== Danio rerio ranbp3b, RAN-binding protein 3b [Q6PCR4] ==

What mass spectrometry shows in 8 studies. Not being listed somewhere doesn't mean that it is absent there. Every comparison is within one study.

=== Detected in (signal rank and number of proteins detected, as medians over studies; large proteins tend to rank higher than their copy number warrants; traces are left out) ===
- larval trunk  rank 2000 of 5700 (1 study)
- embryo  rank 2000 of 5700 (2 studies, 1800 to 2100)
- atrium  rank 1900 of 5300 (1 study)
- ventricle  rank 1900 of 5000 (1 study)
- PAC2 cells  rank 2400 of 6400 (1 study)
- larva  rank 2400 of 6000 (1 study)
- eye  rank 1700 of 2700 (1 study)
- liver  rank 3100 of 5200 (1 study)

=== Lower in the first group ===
- whole eyes of adult zebrafish; bbs1 knockout vs wild type: 2.7× (n=4)